== branched-chain-amino-acid transaminase (BP3571) in Bordetella pertussis ==

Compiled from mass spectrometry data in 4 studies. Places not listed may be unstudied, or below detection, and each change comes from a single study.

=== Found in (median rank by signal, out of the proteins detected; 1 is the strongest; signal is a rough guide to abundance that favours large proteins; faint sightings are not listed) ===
• cultured cells; rank 500 of 1500 (4 studies, 420 to 690)

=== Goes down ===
• hfq deletion vs wild type, both in iron-depleted medium, in Bordetella pertussis Tohama I cultured in Steiner-Scholte medium: 1.5x (n=4)
• iron-depleted vs iron-replete medium, hfq mutant, in Bordetella pertussis Tohama I cultured in Steiner-Scholte medium: 2.2x (n=4)